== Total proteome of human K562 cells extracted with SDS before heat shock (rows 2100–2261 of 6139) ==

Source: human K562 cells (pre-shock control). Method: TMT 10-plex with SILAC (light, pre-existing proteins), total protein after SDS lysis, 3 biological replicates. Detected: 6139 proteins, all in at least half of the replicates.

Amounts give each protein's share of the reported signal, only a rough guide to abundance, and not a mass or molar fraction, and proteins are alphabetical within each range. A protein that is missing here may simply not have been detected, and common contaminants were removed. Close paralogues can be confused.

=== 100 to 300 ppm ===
gene	accession	name
ABCB7	A0A087WW65	ATP-binding cassette sub-family B member 7, mitochondrial
ACP1	P24666	Low molecular weight phosphotyrosine protein phosphatase
ACSS2	Q9NR19	Acetyl-coenzyme A synthetase, cytoplasmic
AIFM2	Q9BRQ8	Ferroptosis suppressor protein 1
ANAPC2	Q9UJX6	Anaphase-promoting complex subunit 2
ANO10	Q9NW15	Anoctamin-10
APMAP	Q9HDC9	Adipocyte plasma membrane-associated protein
ARFGAP1	Q8N6T3	ADP-ribosylation factor GTPase-activating protein 1
ARFGEF1	Q9Y6D6	Brefeldin A-inhibited guanine nucleotide-exchange protein 1
ARHGAP35	Q9NRY4	Rho GTPase-activating protein 35
ARL8B	Q9NVJ2	ADP-ribosylation factor-like protein 8B
ARMC1	Q9NVT9	Armadillo repeat-containing protein 1
BLM	P54132	RecQ-like DNA helicase BLM
BUD31	P41223	Protein BUD31 homolog
CAMK2G	Q13555	Calcium/calmodulin-dependent protein kinase type II subunit gamma
CAPG	P40121	Macrophage-capping protein
CAPZA2	P47755	F-actin-capping protein subunit alpha-2
CCDC18	E9PFB9	Coiled-coil domain-containing protein 18
CCDC22	O60826	Coiled-coil domain-containing protein 22
CCDC25	Q86WR0	Coiled-coil domain-containing protein 25
CDCA2	Q69YH5	Cell division cycle-associated protein 2
CELF1	Q92879	CUGBP Elav-like family member 1
CEP43	O95684	Centrosomal protein 43
CFAP298	P57076	Cilia- and flagella-associated protein 298
CHMP5	Q9NZZ3	Charged multivesicular body protein 5
CKAP2	Q8WWK9	Cytoskeleton-associated protein 2
COMMD3	R4GMX3	Protein COMMD3-BMI1
CPNE1	B0QZ18	Copine-1
CRYZL1	O95825	Quinone oxidoreductase-like protein 1
CTNNA1	P35221	Catenin alpha-1
CTSB	P07858	Cathepsin B
DCK	P27707	Deoxycytidine kinase
DIP2B	Q9P265	Disco-interacting protein 2 homolog B
DNAJA3	Q96EY1	DnaJ homolog subfamily A member 3, mitochondrial
EHMT1	Q9H9B1	Histone-lysine N-methyltransferase EHMT1
EWSR1	B0QYK0	RNA-binding protein EWS
EXOSC6	Q5RKV6	Exosome complex component MTR3
FNBP4	Q8N3X1	Formin-binding protein 4
GALNT7	Q86SF2	N-acetylgalactosaminyltransferase 7
GIPC1	O14908	PDZ domain-containing protein GIPC1
GOPC	Q9HD26	Golgi-associated PDZ and coiled-coil motif-containing protein
GORASP2	Q9H8Y8	Golgi reassembly-stacking protein 2
GPATCH11	Q8N954	G patch domain-containing protein 11
GTF2F1	P35269	General transcription factor IIF subunit 1
H2AZ1	P0C0S5	Histone H2A.Z
HEBP2	Q9Y5Z4	Heme-binding protein 2
HERC2	O95714	E3 ubiquitin-protein ligase HERC2
HMGN4	O00479	High mobility group nucleosome-binding domain-containing protein 4
ICT1	J3KS15	Peptidyl-tRNA hydrolase ICT1, mitochondrial
IGBP1	P78318	Immunoglobulin-binding protein 1
IKBKG	A0A087X1B1	NF-kappa-B essential modulator
INPPL1	O15357	Phosphatidylinositol 3,4,5-trisphosphate 5-phosphatase 2
JMJD6	B2WTI3	Bifunctional arginine demethylase and lysyl-hydroxylase JMJD6
KIF21A	Q7Z4S6	Kinesin-like protein KIF21A
KIF22	Q14807	Kinesin-like protein KIF22
KNSTRN	V9GY01	Chromosome 15 open reading frame 23, isoform CRA_d
KPNA4	O00629	Importin subunit alpha-3
LANCL1	O43813	Glutathione S-transferase LANCL1
LNPEP	Q9UIQ6	Leucyl-cystinyl aminopeptidase
LRWD1	Q9UFC0	Leucine-rich repeat and WD repeat-containing protein 1
LSS	P48449	Lanosterol synthase
LYPLAL1	Q5VWZ2	Lysophospholipase-like protein 1
LZTFL1	Q9NQ48	Leucine zipper transcription factor-like protein 1
MADD	A0A0A0MRB5	MAP kinase-activating death domain protein
MAGEB1	P43366	Melanoma-associated antigen B1
MAGOHB	Q96A72	Protein mago nashi homolog 2
MAIP1	Q8WWC4	m-AAA protease-interacting protein 1, mitochondrial
MAK16	Q9BXY0	Protein MAK16 homolog
MARK2	E9PC69	Serine/threonine-protein kinase MARK2
MCCC2	Q9HCC0	Methylcrotonoyl-CoA carboxylase beta chain, mitochondrial
METTL13	Q8N6R0	eEF1A lysine and N-terminal methyltransferase
MGA	Q8IWI9	MAX gene-associated protein
MGME1	Q9BQP7	Mitochondrial genome maintenance exonuclease 1
MORF4L2	Q15014	Mortality factor 4-like protein 2
MPHOSPH6	H3BNT4	M-phase phosphoprotein 6
MRPL40	Q9NQ50	Large ribosomal subunit protein mL40
MRPS23	Q9Y3D9	Small ribosomal subunit protein mS23
MRPS28	Q9Y2Q9	Small ribosomal subunit protein bS1m
MSI2	B4DHE8	RNA-binding protein Musashi homolog 2
MTPAP	Q9NVV4	Poly(A) RNA polymerase, mitochondrial
MTPN	P58546	Myotrophin
NADK2	Q4G0N4	NAD kinase 2, mitochondrial
NAPRT	Q6XQN6	Nicotinate phosphoribosyltransferase
NCAPG2	Q86XI2	Condensin-2 complex subunit G2
NCDN	Q9UBB6	Neurochondrin
NDUFS7	F5GXJ1	NADH dehydrogenase [ubiquinone] iron-sulfur protein 7, mitochondrial
NECAP2	Q9NVZ3	Adaptin ear-binding coat-associated protein 2
NEDD8	E9PL57	Protein NEDD8-MDP1
NEK9	Q8TD19	Serine/threonine-protein kinase Nek9
NIF3L1	Q9GZT8	NIF3-like protein 1
NQO1	B4DLR8	NAD(P)H dehydrogenase [quinone] 1
NSA2	A0A0A0MQZ6	Ribosome biogenesis protein NSA2 homolog
NUDT9	Q9BW91	ADP-ribose pyrophosphatase, mitochondrial
OCIAD1	Q9NX40	OCIA domain-containing protein 1
OSBPL9	Q96SU4	Oxysterol-binding protein-related protein 9
PAFAH1B3	Q15102	Platelet-activating factor acetylhydrolase IB subunit alpha1
PBDC1	Q9BVG4	Protein PBDC1
PDHX	O00330	Pyruvate dehydrogenase protein X component, mitochondrial
PELP1	C9JFV4	Proline-, glutamic acid- and leucine-rich protein 1
PHC2	A0A0A0MSI2	Polyhomeotic-like protein 2
PIGS	Q96S52	GPI-anchor transamidase component PIGS
PIK3R4	Q99570	Phosphoinositide 3-kinase regulatory subunit 4
PLD3	Q8IV08	5'-3' exonuclease PLD3
PLPBP	O94903	Pyridoxal phosphate homeostasis protein
POLD3	Q15054	DNA polymerase delta subunit 3
POLR1C	O15160	DNA-directed RNA polymerases I and III subunit RPAC1
POLR3C	Q9BUI4	DNA-directed RNA polymerase III subunit RPC3
PPP1CA	P62136	Serine/threonine-protein phosphatase PP1-alpha catalytic subunit
PPP1R7	Q15435	Protein phosphatase 1 regulatory subunit 7
PPP2R5C	Q13362	Serine/threonine-protein phosphatase 2A 56 kDa regulatory subunit gamma isoform
PPP4R2	Q9NY27	Serine/threonine-protein phosphatase 4 regulatory subunit 2
PRKACA	P17612	cAMP-dependent protein kinase catalytic subunit alpha
PRKAR2B	P31323	cAMP-dependent protein kinase type II-beta regulatory subunit
PSME3IP1	Q9GZU8	PSME3-interacting protein
PSTPIP2	Q9H939	Proline-serine-threonine phosphatase-interacting protein 2
PTPA	Q15257	Serine/threonine-protein phosphatase 2A activator
RAB8A	P61006	Ras-related protein Rab-8A
RANBP3	B7Z7F3	Ran-binding protein 3
RCL1	Q9Y2P8	RNA 3'-terminal phosphate cyclase-like protein
RIC8A	Q9NPQ8	Chaperone Ric-8A
RICTOR	Q6R327	Rapamycin-insensitive companion of mTOR
RNF114	Q9Y508	E3 ubiquitin-protein ligase RNF114
RPA2	P15927	Replication protein A 32 kDa subunit
RPIA	P49247	Ribose-5-phosphate isomerase
RPL7L1	Q6DKI1	Ribosomal protein uL30-like
RRP7A	Q9Y3A4	Ribosomal RNA-processing protein 7 homolog A
SCD	O00767	Stearoyl-CoA desaturase
SCYL1	Q96KG9	N-terminal kinase-like protein
SEC22B	O75396	Vesicle-trafficking protein SEC22b
SEC61A1	B4DR61	Protein transport protein Sec61 subunit alpha isoform 1
SF3B6	Q9Y3B4	Splicing factor 3B subunit 6
SH3BP1	Q9Y3L3	SH3 domain-binding protein 1
SH3GLB2	B7ZC38	Endophilin-B2
SIRT1	Q96EB6	NAD-dependent protein deacetylase sirtuin-1
SKA1	Q96BD8	SKA complex subunit 1
SLC25A22	Q9H936	Mitochondrial glutamate carrier 1
SLC25A6	P12236	ADP/ATP translocase 3
SMC6	Q96SB8	Structural maintenance of chromosomes protein 6
SMG8	Q8ND04	Nonsense-mediated mRNA decay factor SMG8
SPN	P16150	Leukosialin
STK4	Q13043	Serine/threonine-protein kinase 4
STX4	Q12846	Syntaxin-4
SYK	P43405	Tyrosine-protein kinase SYK
SYNGR2	O43760	Synaptogyrin-2
TBC1D5	Q92609	TBC1 domain family member 5
TBCD	J3KR97	Tubulin-specific chaperone D
TCEB1	E5RHG8	Transcription elongation factor B polypeptide 1
TEX10	Q9NXF1	Testis-expressed protein 10
TKFC	A0A087WUL0	Triokinase/FMN cyclase
TMF1	A0A0A0MTG4	TATA element modulatory factor
TOMM5	F8W8Z9	Mitochondrial import receptor subunit TOM5 homolog
TTF2	Q9UNY4	Transcription termination factor 2
TXNRD2	Q9NNW7	Thioredoxin reductase 2, mitochondrial
UBE3C	Q15386	Ubiquitin-protein ligase E3C
UBE4A	Q14139	Ubiquitin conjugation factor E4 A
UIMC1	Q96RL1	BRCA1-A complex subunit RAP80
UTP3	Q9NQZ2	Something about silencing protein 10
VCPIP1	Q96JH7	Deubiquitinating protein VCPIP1
VPS18	Q9P253	Vacuolar protein sorting-associated protein 18 homolog
VPS50	Q96JG6	Syndetin
ZC3H8	A0A0C4DGZ1	Zinc finger CCCH domain-containing protein 8
ZFYVE16	Q7Z3T8	Zinc finger FYVE domain-containing protein 16